# PC P-36:0

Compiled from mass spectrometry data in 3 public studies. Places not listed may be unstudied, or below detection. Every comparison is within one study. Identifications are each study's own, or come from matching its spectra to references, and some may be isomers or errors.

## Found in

- MDA-MB-468 cells (Homo sapiens)	1 study
- blood serum (Homo sapiens)	1 study
- ear skin (Mus musculus)	1 study

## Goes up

- Spade vs wild type at 10 weeks — ear skin of mice at 10 weeks of age — 5.2-fold (n=3)
- 370 µM homocysteine for 48 h vs 100 µM methionine at 0 h — human MDA-MB-468 breast cancer cells — 1.7-fold (n=4)